## Galnt12, Polypeptide N-acetylgalactosaminyltransferase, Rattus norvegicus [D4A849]

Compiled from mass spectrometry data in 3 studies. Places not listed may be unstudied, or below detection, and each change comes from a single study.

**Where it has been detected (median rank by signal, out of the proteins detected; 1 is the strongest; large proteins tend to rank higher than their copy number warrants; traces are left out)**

submandibular gland: rank 1700 of 4700 (1 study)
INS-1E cells: rank 6300 of 10000 (1 study)

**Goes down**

membrane-enriched fraction of rat L6 myoblast cell line differentiated into myotubes; 3 days of differentiation vs undifferentiated myoblasts: 1.9× (n=3)
membrane-enriched fraction of rat L6 myoblast cell line differentiated into myotubes; 7-day myotubes vs undifferentiated myoblasts: 3.1× (n=3)

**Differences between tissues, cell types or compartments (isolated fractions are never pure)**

Rattus norvegicus INS-1E cells; membrane fraction vs total lysate: 2× higher (n=3)